**Metabolites detected in immortalized human fallopian tube epithelial cells [1-269 of 539]**

Immortalized normal human fallopian tube epithelial cells (FTE188) were grown in serum-containing medium, harvested by scraping, and extracted with methanol. The extracts were profiled by untargeted reversed-phase and HILIC liquid chromatography–mass spectrometry. Fallopian tube epithelium is thought to be the cell of origin for many high-grade serous ovarian cancers, so these cells serve as a non-cancerous comparison for ovarian cancer cells.

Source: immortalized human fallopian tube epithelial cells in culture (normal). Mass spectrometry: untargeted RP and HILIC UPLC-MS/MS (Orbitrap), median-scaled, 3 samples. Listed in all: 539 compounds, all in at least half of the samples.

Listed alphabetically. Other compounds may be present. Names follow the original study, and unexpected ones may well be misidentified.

Name	Detected in
1-Carboxyethylisoleucine	3/3
1-Carboxyethylleucine	3/3
1-Carboxyethylphenylalanine	3/3
1-Carboxyethyltyrosine	3/3
1-Carboxyethylvaline	3/3
1-Methyl-4-imidazoleacetic acid	3/3
1-Methyl-5-imidazoleacetic acid	3/3
1-Methyladenosine	3/3
1-Methylhistidine	3/3
1-Methylnicotinamide	3/3
1-Pyrroline-5-carboxylic acid	3/3
12-HHTrE	3/3
13-HODE or 9-HODE	3/3
15-HETE	3/3
2'-AMP	3/3
2'-Deoxyuridine	3/3
2'-O-Methylcytidine	3/3
2,3-Dihydroxybutyric acid	2/3
2,4-Dihydroxybutyric acid	2/3
2-Aminoadipic acid	3/3
2-Hydroxyadipic acid	2/3
2-Hydroxyglutaric acid	3/3
2-Hydroxypalmitic acid	3/3
2-Hydroxystearic acid	3/3
2-Methylcitric acid or Homocitric acid	3/3
2-O-Methylascorbic acid	3/3
2-Oxoarginine (tentative)	3/3
2-Oxoglutaric acid	3/3
2-Phosphoglyceric acid	3/3
3'-AMP	3/3
3'-GMP	3/3
3'-UMP	3/3
3-Amino-2-piperidone	3/3
3-Hydroxy-3-methylglutaric acid	3/3
3-Hydroxydodecanoic acid	3/3
3-Hydroxyisovaleric acid	3/3
3-Hydroxyisovalerylcarnitine	3/3
3-Hydroxyoleic acid (tentative)	3/3
3-Methyl-2-oxobutanoic acid	3/3
3-Methylcytidine	3/3
3-Methylglutaconic acid	3/3
3-Methylhistidine	3/3
3-Phosphoglyceric acid	3/3
3-Ureidopropionic acid	3/3
4-Acetamidobutanoic acid	3/3
4-Guanidinobutanoic acid	3/3
4-Hydroxyglutamic acid	3/3
4-Hydroxynonenal-glutathione	3/3
4-Hydroxyphenyllactic acid	3/3
4-Methyl-2-oxopentanoic acid	3/3
4-Pyridoxic acid	3/3
5'-Methylthioadenosine	3/3
5-(Galactosylhydroxy)lysine	3/3
5-Aminovaleric acid	2/3
5-Aminovaleric acid betaine	3/3
5-Methyluridine	2/3
7-Hydroxycholesterol	3/3
7-Methylguanine	3/3
Acetylphosphate	3/3
Aconitic acid	3/3
Adenine	3/3
Adenosine	3/3
ADP-ribose	3/3
Alanine	3/3
Alanylleucine	3/3
Allantoin	3/3
alpha-Tocopherol	3/3
AMP	3/3
Arabitol or Xylitol	3/3
Arabonic acid or Xylonic acid	3/3
Arachidonic acid	3/3
Arginine	3/3
Argininosuccinic acid	3/3
Asparagine	3/3
Aspartic acid	3/3
beta-Alanine	3/3
beta-Citrylglutamic acid	3/3
beta-Guanidinopropionic acid	3/3
Betaine	3/3
C-Glycosyltryptophan	3/3
cAMP	3/3
CAR 14:0	3/3
CAR 16:0	3/3
CAR 16:1 (tentative)	3/3
CAR 17:0 (tentative)	3/3
CAR 18:0	3/3
CAR 18:1	3/3
CAR 20:0 (tentative)	3/3
CAR 2:0	3/3
CAR 3:0	3/3
CAR 3:0;DC	2/3
CAR 4:0	3/3
CAR 4:0;OH	3/3
CAR 5:0	3/3
Carnitine	3/3
CDP-ethanolamine	3/3
Cer 17:1;O2/16:0 (tentative)	3/3
Cer 18:0;O2/16:0	3/3
Cer 18:0;O2/18:0 (tentative)	3/3
Cer 18:1;O2/16:0	3/3
Cer 18:1;O2/16:0;OH	3/3
Cer 18:1;O2/18:0 (tentative)	3/3
Cer 18:2;O2/16:0 (tentative)	3/3
Cer 18:2;O2/18:0 (tentative)	3/3
Cer 20:1;O2/20:0 (tentative)	3/3
Cer 32:1;O2 (tentative)	3/3
Cer 35:1;O2 (tentative)	3/3
Cer 40:2;O2 (tentative)	3/3
Cer 42:3;O2 (tentative)	3/3
Cholest-4-en-3-one	3/3
Cholesterol	3/3
Choline	3/3
Citric acid	3/3
Citrulline	3/3
CMP	3/3
CMP-N-acetylneuraminic acid	3/3
CoA	3/3
CoA-glutathione (tentative)	3/3
Creatine	3/3
Creatinine	3/3
Cystathionine	3/3
Cysteic acid	3/3
Cysteine	3/3
Cysteine-glutathione disulfide	3/3
Cysteinesulfinic acid	3/3
Cytidine	3/3
Cytosine	3/3
Deoxycarnitine	3/3
Deoxyguanosine	3/3
Deoxyinosine	3/3
DG 14:0_18:1 or DG 16:0_16:1 (tentative)	2/3
DG 16:0_18:1 (tentative)	3/3
DG 16:0_18:2 (tentative)	3/3
DG 16:0_20:3 (tentative)	3/3
DG 16:0_20:4 (tentative)	3/3
DG 16:1_18:1 (tentative)	3/3
DG 18:0/20:4 (tentative)	3/3
DG 18:0_22:6 (tentative)	3/3
DG 18:1_18:1 (tentative)	3/3
DG 18:1_18:2	3/3
DG 18:1_20:4 (tentative)	3/3
DG 18:2_20:4 (tentative)	3/3
DG 34:3 (tentative)	3/3
DHA	3/3
Dihydroxyacetone phosphate	3/3
EPA	3/3
Ergothioneine	3/3
Erythritol	3/3
Erythronic acid (tentative)	3/3
Ethylmalonic acid	3/3
FA 12:2 (tentative)	3/3
FA 14:1	3/3
FA 14:2 (tentative)	3/3
FA 17:0	3/3
FA 17:1	3/3
FA 18:3	3/3
FA 19:0	3/3
FA 19:1	3/3
FA 20:0	3/3
FA 20:1	3/3
FA 20:2	3/3
FA 20:3	3/3
FA 22:1	3/3
FA 22:2	3/3
FA 22:3	3/3
FA 22:3 (tentative)	3/3
FA 22:4	3/3
FA 22:5	3/3
FA 24:6	3/3
FAD	3/3
Fructose	3/3
Fructosyllysine	3/3
Fumaric acid	3/3
gamma-Glutamyl-epsilon-lysine	3/3
gamma-Glutamylcysteine	3/3
gamma-Glutamylglutamic acid	3/3
gamma-Glutamylglutamine	3/3
gamma-Glutamylisoleucine (tentative)	3/3
gamma-Glutamylleucine	3/3
gamma-Glutamylserine	3/3
gamma-Glutamylthreonine	3/3
gamma-Glutamylvaline	3/3
GDP	3/3
GDP-fucose	3/3
Gluconic acid	3/3
Glucosamine 6-phosphate	3/3
Glucose	3/3
Glucose 6-phosphate	3/3
Glucuronic acid	3/3
Glutamic acid	3/3
Glutamic acid 5-methyl ester	3/3
Glutamine	3/3
Glutaric acid	3/3
Glutathione	3/3
Glutathione disulfide	3/3
Glyceric acid	3/3
Glycerol	3/3
Glycerol 3-phosphate	3/3
Glycerophosphocholine	3/3
Glycerophosphoethanolamine	3/3
Glycerophosphoglycerol	3/3
Glycerophosphoinositol (tentative)	3/3
Glycerophosphoserine (tentative)	3/3
Glycine	3/3
Glycylisoleucine	3/3
Glycylleucine	3/3
Glycylvaline	3/3
GMP	3/3
Guanine	3/3
Guanosine	3/3
Gulonic acid (tentative)	3/3
Heme	3/3
HexCer 16:1;O2/24:1 or HexCer 18:1;O2/22:1 (tentative)	3/3
HexCer 18:0;O2/18:0 (tentative)	3/3
HexCer 18:1;O2/16:0	3/3
HexCer 18:1;O2/18:0	3/3
HexCer 18:1;O2/23:1 or HexCer 17:1;O2/24:1 (tentative)	3/3
HexCer 18:2;O2/22:0 (tentative)	3/3
Histidine	3/3
Histidylalanine	3/3
Homocysteine	3/3
Homostachydrine (tentative)	3/3
Hydroxyproline	3/3
Hydroxytrimethyllysine (tentative)	3/3
Hypotaurine	3/3
Hypoxanthine	3/3
Imidazoleacetic acid	3/3
Imidazolepropionic acid	3/3
Indole-3-carboxaldehyde	3/3
Inosine	3/3
Inositol 1-phosphate	3/3
Isoleucine	3/3
Isoleucylglycine	3/3
Isovalerylglycine	2/3
Kynurenine	3/3
LacCer 18:1;O2/16:0	3/3
LacCer 18:1;O2/18:0 (tentative)	3/3
LacCer 18:1;O2/20:0 (tentative)	3/3
LacCer 18:1;O2/22:0 (tentative)	3/3
LacCer 18:1;O2/24:1 (tentative)	3/3
Lactic acid	3/3
Lanthionine	3/3
Leucine	3/3
Leucylalanine	3/3
Leucylglutamine (tentative)	3/3
Leucylglycine	3/3
Linoleic acid	3/3
Linoleoyl ethanolamide	3/3
LPC 0:0/16:0 (tentative)	3/3
LPC 16:0	3/3
LPC 16:1 (tentative)	3/3
LPC 18:0	3/3
LPC 18:1	3/3
LPC 18:2	3/3
LPC 24:0	3/3
LPC P-16:0 (tentative)	3/3
LPE 16:0	3/3
LPE 18:0	3/3
LPE 18:0 (tentative)	3/3
LPE 18:1	3/3
LPE 18:2 (tentative)	3/3
LPE 20:4 (tentative)	3/3
LPE P-16:0 (tentative)	3/3
LPE P-18:0 (tentative)	3/3
LPE P-18:1 (tentative)	3/3
LPG 16:0 (tentative)	3/3
LPG 18:0	3/3
LPG 18:1 (tentative)	3/3
LPI 16:0 (tentative)	3/3

The list covers central carbon metabolism (glycolytic and pentose phosphate intermediates, TCA cycle acids), amino acids and dipeptides, nucleotides, and a wide range of membrane lipids including phosphatidylcholines, phosphatidylethanolamines, plasmalogens, sphingomyelins, ceramides and hexosylceramides. Many lipid species are marked tentative, and some assignments cover more than one isomer. The three replicates are repeat cultures of a single immortalized cell line, not cells from different individuals. Because the cells were cultured with fetal bovine serum, some detected metabolites may come from the medium rather than from the cells' own metabolism.